Title: Tetraspanin (Tspan14) in Rattus norvegicus

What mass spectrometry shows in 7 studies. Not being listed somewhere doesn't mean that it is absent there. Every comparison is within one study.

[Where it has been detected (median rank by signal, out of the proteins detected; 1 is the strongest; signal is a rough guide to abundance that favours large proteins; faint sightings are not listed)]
- submandibular gland [#3200 of 4700 (1 study)]
- heart primordium [#4300 of 7200 (1 study)]
- primitive heart tube [#4400 of 7100 (1 study)]
- kidney [#4800 of 7600 (2 studies, 4500 to 5200)]
- neurointermediate lobe of pituitary [#4700 of 7300 (2 studies, 4400 to 5100)]

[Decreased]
- angiotumoroid (tumor cells plus microvascular fragments) vs microvascular fragment spheroid — angiotumoroids of primary rat breast tumor cells co-cultured with adipose-derived microvascular fragments in low-attachment culture vs spheroids of rat adipose-derived microvascular fragments grown in low-attachment culture — 2.6x (n=4)